Cytoplasmic fraction compared with whole-cell lysate in rat INS-1E insulinoma cells [1-228 of 5486]

INS-1E rat insulinoma cells, a model of pancreatic beta cells, were fractionated, and the soluble cytoplasmic fraction is compared here with total cell lysate. Proteins higher in the cytoplasmic fraction are enriched in the soluble compartment, while those lower are mostly retained in organelles or the nucleus. The parent study examines TENT5-driven readenylation of insulin mRNA.

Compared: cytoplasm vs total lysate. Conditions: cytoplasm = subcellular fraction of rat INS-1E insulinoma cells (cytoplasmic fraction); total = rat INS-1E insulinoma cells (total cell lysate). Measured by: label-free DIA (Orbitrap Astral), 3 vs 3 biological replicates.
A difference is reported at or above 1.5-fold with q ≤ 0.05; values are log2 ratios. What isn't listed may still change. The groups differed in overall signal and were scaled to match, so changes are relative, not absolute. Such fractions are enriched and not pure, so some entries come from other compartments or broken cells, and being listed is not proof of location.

Of 7351 proteins tested, 2615 were higher and 2871 lower in “cytoplasm” than in “total”.

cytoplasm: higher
* Myo5a – Myosin VA; +4.3, 3/3 agree
* Pfn3 – Profilin-3; +4.2, 3/3 agree
* Whrn – Whirlin; +3.5, 3/3 agree
* Mt1 – Metallothionein-1; +3.3, 3/3 agree
* Mt3 – Metallothionein-3; +3.2, 3/3 agree
* Plpbp – Pyridoxal phosphate homeostasis protein; +3.0, 3/3 agree
* Ppp1r1a – Protein phosphatase 1 regulatory subunit 1A; +3.0, 3/3 agree
* Wipf3 – WAS/WASL-interacting protein family member 3; +2.9, 3/3 agree
* Rida – 2-iminobutanoate/2-iminopropanoate deaminase; +2.8, 3/3 agree
* Jpt1 – Jupiter microtubule associated homolog 1; +2.8, 3/3 agree
* Tubal3 – Tubulin alpha chain; +2.6, 3/3 agree
* Csdc2 – Cold shock domain-containing protein C2; +2.5, 3/3 agree
* Myo5b – Unconventional myosin-Vb; +2.5, 3/3 agree
* Txnrd3 – thioredoxin-disulfide reductase (NADPH); +2.5, 3/3 agree
* Pcp4 – Calmodulin regulator protein PCP4; +2.5, 3/3 agree
* C2h1orf52 – Similar to human chromosome 1 open reading frame 52; +2.4, 3/3 agree
* Tsr2 – Pre-rRNA-processing protein TSR2 homolog; +2.4, 3/3 agree
* Pdxk – Pyridoxal kinase; +2.4, 3/3 agree
* Pabir1 – P2R1A-PPP2R2A-interacting phosphatase regulator 1; +2.4, 3/3 agree
* Arpp19 – cAMP-regulated phosphoprotein 19; +2.4, 3/3 agree
* Myo6 – Unconventional myosin-VI; +2.4, 3/3 agree
* Mapt – Microtubule-associated protein; +2.4, 3/3 agree
* LOC134480898 – Glyceraldehyde-3-phosphate dehydrogenase; +2.3, 3/3 agree
* Ag2 – Uncharacterized protein C11orf96 homolog; +2.3, 3/3 agree
* Ptms – Parathymosin; +2.3, 3/3 agree
* Ube2e3 – E2 ubiquitin-conjugating enzyme; +2.3, 3/3 agree
* Myl6bl1 – Myosin light chain 6B like 1; +2.3, 3/3 agree
* Jpt2 – Jupiter microtubule associated homolog 2; +2.3, 3/3 agree
* Arr3 – Arrestin-C; +2.3, 3/3 agree
* Ensa – Alpha-endosulfine; +2.3, 3/3 agree
* Gss – Glutathione synthetase; +2.2, 3/3 agree
* C1h11orf58 – Small acidic protein; +2.2, 3/3 agree
* Dap – Death-associated protein 1; +2.2, 3/3 agree
* Wipf2 – WAS/WASL interacting protein family, member 2; +2.2, 3/3 agree
* Taf4b – TATA-box binding protein associated factor 4b; +2.2, 3/3 agree
* Tfe3 – Transcription factor binding to IGHM enhancer 3; +2.2, 3/3 agree
* Pttg1 – Securin; +2.2, 3/3 agree
* Ift25 – Intraflagellar transport protein 25 homolog; +2.2, 3/3 agree
* Sh3bgrl3 – SH3 domain-binding glutamic acid-rich-like protein 3; +2.2, 3/3 agree
* Bid – BH3-interacting domain death agonist; +2.2, 3/3 agree
* Svbp – Small vasohibin-binding protein; +2.1, 3/3 agree
* Cstb – Cystatin-B; +2.1, 3/3 agree
* Pea15 – Astrocytic phosphoprotein PEA-15; +2.1, 3/3 agree
* Crtc1 – CREB-regulated transcription coactivator 1; +2.1, 3/3 agree
* Sod1 – Superoxide dismutase [Cu-Zn]; +2.1, 3/3 agree
* Tsc22d1 – TSC22 domain family protein 1; +2.1, 3/3 agree
* S100a13 – S100 calcium binding protein A13; +2.1, 3/3 agree
* AABR07025010.1 – glyceraldehyde-3-phosphate dehydrogenase (phosphorylating); +2.1, 3/3 agree
* Szrd1 – SUZ RNA-binding domain-containing; +2.1, 3/3 agree
* Nap1l5 – Nucleosome assembly protein 1-like 5; +2.0, 3/3 agree
* Mblac1 – Metallo-beta-lactamase domain-containing protein 1; +2.0, 3/3 agree
* Ice2 – Interactor of little elongation complex ELL subunit 2; +2.0, 3/3 agree
* Cks1b – Cyclin-dependent kinases regulatory subunit; +2.0, 3/3 agree
* Carhsp1 – Calcium-regulated heat stable protein 1; +2.0, 3/3 agree
* Tceal6 – Transcription elongation factor A like 3; +2.0, 3/3 agree
* Sh3bp5l – SH3 domain-binding protein 5; +2.0, 3/3 agree
* Pdxkl1 – Pyridoxal kinase; +2.0, 3/3 agree
* Pcp4l1 – Purkinje cell protein 4-like 1; +2.0, 3/3 agree
* Snx32 – Sorting nexin; +2.0, 3/3 agree
* Ppp1r11 – E3 ubiquitin-protein ligase PPP1R11; +2.0, 3/3 agree
* Clns1a – Methylosome subunit pICln; +2.0, 3/3 agree
* Sumo3 – Small ubiquitin-related modifier 3; +2.0, 3/3 agree
* Bloc1s2 – Biogenesis of lysosome-related organelles complex-1 subunit 2; +2.0, 3/3 agree
* Fam89b – Leucine repeat adapter protein 25; +2.0, 3/3 agree
* LOC108352348 – Glyceraldehyde-3-phosphate dehydrogenase; +2.0, 3/3 agree
* Cast – Calpastatin; +2.0, 3/3 agree
* Pebp1 – Phosphatidylethanolamine-binding protein 1; +2.0, 3/3 agree
* Phactr4 – Phosphatase and actin regulator 4; +2.0, 3/3 agree
* Mtpn – Myotrophin; +2.0, 3/3 agree
* Lto1 – LTO1 maturation factor of ABCE1; +2.0, 3/3 agree
* Dbndd2 – Dysbindin domain-containing protein 2; +2.0, 3/3 agree
* Myh9 – Myosin-9; +2.0, 3/3 agree
* C1h15orf40 – Similar to human chromosome 15 open reading frame 40, pseudogene 2; +1.9, 3/3 agree
* Txnrd1 – Thioredoxin reductase 1, cytoplasmic; +1.9, 3/3 agree
* Glcci1 – Glucocorticoid-induced transcript 1 protein; +1.9, 3/3 agree
* Fam53a – Fam53a protein; +1.9, 3/3 agree
* Bin1 – Myc box-dependent-interacting protein 1; +1.9, 3/3 agree
* Fkbp1a – Peptidyl-prolyl cis-trans isomerase FKBP1A; +1.9, 3/3 agree
* Hebp2 – Heme-binding protein 2; +1.9, 3/3 agree
* Nit1 – Deaminated glutathione amidase; +1.9, 3/3 agree
* Mitf – Microphthalmia-associated transcription factor; +1.9, 3/3 agree
* Fsd1l – Fibronectin type III and SPRY domain containing 1-like; +1.9, 3/3 agree
* Tubb1 – Tubulin beta chain; +1.9, 3/3 agree
* Stmn1 – Stathmin; +1.9, 3/3 agree
* Ccdc85b – FOS like 1, AP-1 transcription factor subunit; +1.9, 3/3 agree
* Ccdc43 – Coiled-coil domain-containing protein 43; +1.9, 3/3 agree
* Cuta – Protein CutA; +1.9, 3/3 agree
* Gsr – Glutathione reductase; +1.9, 3/3 agree
* Aldh1a7 – Aldehyde dehydrogenase, cytosolic 1; +1.9, 3/3 agree
* Bola2 – BolA-like protein 2; +1.9, 3/3 agree
* Prdx2 – Peroxiredoxin-2; +1.9, 3/3 agree
* Bag3 – BAG family molecular chaperone regulator 3; +1.9, 3/3 agree
* Gnpda1 – Glucosamine-6-phosphate isomerase; +1.9, 3/3 agree
* Lzic – Protein LZIC; +1.9, 3/3 agree
* Ubqln1 – Ubiquilin 1; +1.9, 3/3 agree
* Ppp1r17 – G-substrate phosphatase inhibitor; +1.9, 3/3 agree
* Fabp3 – Fatty acid-binding protein, heart; +1.8, 3/3 agree
* Myl12b – Myosin regulatory light chain 12B; +1.8, 3/3 agree
* Fyb1 – FYN-binding protein 1; +1.8, 3/3 agree
* Pfdn5 – Prefoldin subunit 5; +1.8, 3/3 agree
* Errfi1 – ERBB receptor feedback inhibitor 1; +1.8, 3/3 agree
* Stard5 – StAR-related lipid transfer protein 5; +1.8, 3/3 agree
* Ppp1r14b – Protein phosphatase 1 regulatory subunit 14; +1.8, 3/3 agree
* Cdkn2c – Cyclin-dependent kinase 4 inhibitor C; +1.8, 3/3 agree
* Vhl – von Hippel-Lindau disease tumor suppressor; +1.8, 3/3 agree
* Klc1 – Kinesin light chain 1; +1.8, 3/3 agree
* Atox1 – Copper transport protein ATOX1; +1.8, 3/3 agree
* Prdx4 – Peroxiredoxin-4; +1.8, 3/3 agree
* Dtd2 – D-aminoacyl-tRNA deacylase 2; +1.8, 3/3 agree
* Znrd2 – Zinc ribbon domain containing 2; +1.8, 3/3 agree
* Dgka – Diacylglycerol kinase alpha; +1.8, 3/3 agree
* Ubac1 – Ubiquitin-associated domain-containing protein 1; +1.8, 3/3 agree
* Tfg – Trafficking from ER to golgi regulator; +1.8, 3/3 agree
* Tppp – Tubulin polymerization-promoting protein; +1.8, 3/3 agree

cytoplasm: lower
* Atp5po – ATP synthase peripheral stalk subunit OSCP, mitochondrial; -7.8, 3/3 agree
* Ostc – Oligosaccharyltransferase complex subunit OSTC; -7.4, 2/2 agree
* Tmem109 – Voltage-gated monoatomic cation channel TMEM109; -7.4, 2/2 agree
* Atp5f1a – ATP synthase F(1) complex subunit alpha, mitochondrial; -7.3, 3/3 agree
* Atp5mk – ATP synthase F(0) complex subunit k, mitochondrial; -7.3, 3/3 agree
* Lrrc59 – Leucine-rich repeat-containing protein 59; -7.2, 3/3 agree
* Cox6c2 – Cytochrome c oxidase subunit 6C-2; -7.2, 2/2 agree
* Aldh18a1 – Delta-1-pyrroline-5-carboxylate synthase; -7.1, 3/3 agree
* Cox6b1 – Cytochrome c oxidase subunit 6B1; -6.9, 3/3 agree
* Phb1 – Prohibitin 1; -6.9, 3/3 agree
* Vdac1 – Non-selective voltage-gated ion channel VDAC1; -6.9, 3/3 agree
* Hadhb – Trifunctional enzyme subunit beta, mitochondrial; -6.9, 3/3 agree
* Ssr1 – Translocon-associated protein subunit alpha; -6.8, 2/2 agree
* Ddost – Dolichyl-diphosphooligosaccharide--protein glycosyltransferase 48 kDa subunit; -6.8, 3/3 agree
* Ssr4 – Translocon-associated protein subunit delta; -6.8, 3/3 agree
* Atp2a2 – Sarcoplasmic/endoplasmic reticulum calcium ATPase 2; -6.8, 3/3 agree
* Slc25a1 – Tricarboxylate transport protein, mitochondrial; -6.8, 3/3 agree
* Slc25a4 – ADP/ATP translocase; -6.8, 3/3 agree
* Cisd2 – CDGSH iron-sulfur domain-containing protein 2; -6.8, 3/3 agree
* Canx – Calnexin; -6.8, 3/3 agree
* Atp5f1b – ATP synthase subunit beta; -6.7, 3/3 agree
* Uqcrc2 – Cytochrome b-c1 complex subunit 2, mitochondrial; -6.7, 2/2 agree
* Ndufb4 – NADH dehydrogenase [ubiquinone] 1 beta subcomplex subunit 4; -6.7, 2/2 agree
* Maob – Amine oxidase [flavin-containing] B; -6.7, 3/3 agree
* Vdac3 – Non-selective voltage-gated ion channel VDAC3; -6.7, 3/3 agree
* Mtch2 – Mitochondrial carrier 2; -6.6, 3/3 agree
* Cox4i1 – Cytochrome c oxidase subunit 4 isoform 1, mitochondrial; -6.6, 2/2 agree
* Mt-co2 – Cytochrome c oxidase subunit 2; -6.6, 3/3 agree
* Ptrh2 – peptidyl-tRNA hydrolase; -6.6, 2/2 agree
* Vdac2 – Non-selective voltage-gated ion channel VDAC2; -6.5, 3/3 agree
* Slc25a11 – Mitochondrial 2-oxoglutarate/malate carrier protein; -6.5, 2/2 agree
* Rpn1 – Dolichyl-diphosphooligosaccharide--protein glycosyltransferase subunit 1; -6.5, 3/3 agree
* Ndufs4 – NADH dehydrogenase [ubiquinone] iron-sulfur protein 4, mitochondrial; -6.5, 2/2 agree
* Ndufa13 – NADH dehydrogenase [ubiquinone] 1 alpha subcomplex subunit 13; -6.4, 2/2 agree
* Glud1 – Glutamate dehydrogenase 1, mitochondrial; -6.4, 3/3 agree
* Slc25a3 – Solute carrier family 25 member 3; -6.4, 3/3 agree
* Phb2 – Prohibitin-2; -6.4, 3/3 agree
* Sec61a1 – Protein transport protein Sec61 subunit alpha isoform 1; -6.4, 2/2 agree
* Etfa – Electron transfer flavoprotein subunit alpha, mitochondrial; -6.4, 3/3 agree
* H1f2 – H1.2 linker histone, cluster member; -6.4, 3/3 agree
* Apmap – Adipocyte plasma membrane-associated protein; -6.4, 2/2 agree
* Hacd3 – Very-long-chain (3R)-3-hydroxyacyl-CoA dehydratase; -6.4, 3/3 agree
* Tmx4 – Thioredoxin-related transmembrane protein 4; -6.4, 3/3 agree
* Pdhb – Pyruvate dehydrogenase E1 component subunit beta, mitochondrial; -6.4, 3/3 agree
* Atp5me – ATP synthase F(0) complex subunit e, mitochondrial; -6.4, 2/2 agree
* Ndufa9 – NADH dehydrogenase [ubiquinone] 1 alpha subcomplex subunit 9, mitochondrial; -6.3, 2/2 agree
* Hadha – Trifunctional enzyme subunit alpha, mitochondrial; -6.3, 3/3 agree
* Rhot1 – Ras homolog gene family member T1; -6.3, 3/3 agree
* Ndufa8 – NADH dehydrogenase [ubiquinone] 1 alpha subcomplex subunit 8; -6.3, 3/3 agree
* Cpt2 – Carnitine O-palmitoyltransferase 2, mitochondrial; -6.3, 3/3 agree
* H1-1 – Histone H1.1; -6.3, 3/3 agree
* Sec11a – Signal peptidase complex catalytic subunit SEC11A; -6.2, 3/3 agree
* Suclg1 – Succinate--CoA ligase [ADP/GDP-forming] subunit alpha, mitochondrial; -6.2, 3/3 agree
* Sacm1l – Phosphatidylinositol-3-phosphatase SAC1; -6.2, 3/3 agree
* Suclg2 – Succinate--CoA ligase; -6.2, 3/3 agree
* Bcap31 – B-cell receptor-associated protein; -6.2, 3/3 agree
* Ndufb6 – NADH dehydrogenase [ubiquinone] 1 beta subcomplex subunit 6; -6.1, 2/2 agree
* Ndufs1 – NADH-ubiquinone oxidoreductase 75 kDa subunit, mitochondrial; -6.1, 2/2 agree
* Acot9 – Acyl-CoA thioesterase 9; -6.1, 3/3 agree
* Sdha – Succinate dehydrogenase [ubiquinone] flavoprotein subunit, mitochondrial; -6.1, 3/3 agree
* Sec61b – Protein transport protein Sec61 subunit beta; -6.0, 3/3 agree
* Gls – Glutaminase kidney isoform, mitochondrial; -6.0, 3/3 agree
* Lrpprc – Leucine-rich PPR motif-containing protein, mitochondrial; -6.0, 3/3 agree
* Hspa9 – Stress-70 protein, mitochondrial; -6.0, 3/3 agree
* Clpp – ATP-dependent Clp protease proteolytic subunit; -6.0, 2/2 agree
* Ndufs5 – NADH dehydrogenase [ubiquinone] iron-sulfur protein 5; -6.0, 2/2 agree
* Ndufb10 – NADH dehydrogenase [ubiquinone] 1 beta subcomplex subunit 10; -6.0, 3/3 agree
* Rtn3 – Reticulon-3; -6.0, 3/3 agree
* Gpd2 – Glycerol-3-phosphate dehydrogenase, mitochondrial; -6.0, 3/3 agree
* Sdf2 – Stromal cell derived factor 2; -6.0, 3/3 agree
* Cisd1 – CDGSH iron-sulfur domain-containing protein 1; -6.0, 3/3 agree
* Arl6ip5 – PRA1 family protein 3; -6.0, 3/3 agree
* Cyct – Cytochrome c, testis-specific; -6.0, 3/3 agree
* Por – NADPH--cytochrome P450 reductase; -6.0, 3/3 agree
* Dlst – Dihydrolipoyllysine-residue succinyltransferase component of 2-oxoglutarate dehydrogenase complex, mitochondrial; -6.0, 2/2 agree
* Atp5pd – ATP synthase peripheral stalk subunit d, mitochondrial; -6.0, 2/2 agree
* Hp1bp3 – Heterochromatin protein 1-binding protein 3; -6.0, 3/3 agree
* Uqcrc1 – Cytochrome b-c1 complex subunit 1, mitochondrial; -5.9, 2/2 agree
* Pcyox1 – Prenylcysteine oxidase 1; -5.9, 3/3 agree
* Timm50 – Mitochondrial import inner membrane translocase subunit TIM50; -5.9, 2/2 agree
* Nnt – proton-translocating NAD(P)(+) transhydrogenase; -5.9, 3/3 agree
* Faah – Fatty-acid amide hydrolase 1; -5.9, 3/3 agree
* Lmnb1 – Lamin-B1; -5.9, 3/3 agree
* Srpra – Signal recognition particle receptor subunit alpha; -5.9, 3/3 agree
* Ndufa2 – NADH dehydrogenase [ubiquinone] 1 alpha subcomplex subunit 2; -5.9, 3/3 agree
* Mrpl11 – Large ribosomal subunit protein uL11m; -5.9, 2/2 agree
* Cdipt – CDP-diacylglycerol--inositol 3-phosphatidyltransferase; -5.8, 2/2 agree
* Cs – Citrate synthase; -5.8, 3/3 agree
* Dnajc3 – DnaJ homolog subfamily C member 3; -5.8, 3/3 agree
* Idh3a – Isocitrate dehydrogenase; -5.8, 3/3 agree
* Sec22b – Vesicle-trafficking protein SEC22b; -5.8, 3/3 agree
* Atp2a3 – Calcium-transporting ATPase; -5.8, 3/3 agree
* Etfb – Electron transfer flavoprotein subunit beta; -5.8, 3/3 agree
* Srsf1 – Serine/arginine-rich splicing factor 1; -5.8, 3/3 agree
* Stt3a – Dolichyl-diphosphooligosaccharide--protein glycosyltransferase subunit STT3A; -5.8, 2/2 agree
* C1qbp – Complement component 1 Q subcomponent-binding protein, mitochondrial; -5.8, 3/3 agree
* Txndc15 – Thioredoxin domain-containing protein 15; -5.8, 2/2 agree
* Pycr2 – Pyrroline-5-carboxylate reductase 2; -5.8, 3/3 agree
* Lonp1 – Lon protease homolog, mitochondrial; -5.8, 3/3 agree
* Immt – MICOS complex subunit MIC60; -5.8, 2/2 agree
* Tmed2 – Transmembrane emp24 domain-containing protein 2; -5.8, 3/3 agree
* Pc – Pyruvate carboxylase, mitochondrial; -5.8, 3/3 agree
* Slc25a5 – ADP/ATP translocase 2; -5.7, 3/3 agree
* H1-0 – Histone H1.0; -5.7, 2/2 agree
* Sucla2 – Succinate--CoA ligase; -5.7, 3/3 agree
* Acot8 – Acyl-coenzyme A thioesterase 8; -5.7, 2/2 agree
* Aco2 – Aconitate hydratase, mitochondrial; -5.7, 3/3 agree
* Fads2 – Acyl-CoA 6-desaturase; -5.7, 3/3 agree
* Tufm – Elongation factor Tu, mitochondrial; -5.7, 3/3 agree
* Slc25a13 – Electrogenic aspartate/glutamate antiporter SLC25A13, mitochondrial; -5.7, 3/3 agree
* Etfdh – Electron transfer flavoprotein-ubiquinone oxidoreductase, mitochondrial; -5.7, 2/2 agree
* Ociad2 – OCIA domain containing 2; -5.7, 2/2 agree
* Mccc1 – Methylcrotonoyl-CoA carboxylase subunit alpha, mitochondrial; -5.7, 2/2 agree
* Rpl36l5 – 60S ribosomal protein L36; -5.7, 3/3 agree

The most depleted proteins are mitochondrial (ATP synthase subunits, cytochrome c oxidase subunits, VDACs, ADP/ATP translocase, prohibitin) and ER membrane components (translocon-associated proteins, oligosaccharyltransferase subunits, calnexin, SERCA2), showing efficient removal of organelles. Enriched proteins are soluble cytosolic factors such as metallothioneins, parathymosin, pyridoxal kinase and the phosphatase inhibitors Ppp1r1a and Arpp19. These differences describe partitioning between preparations, not changes in cellular abundance.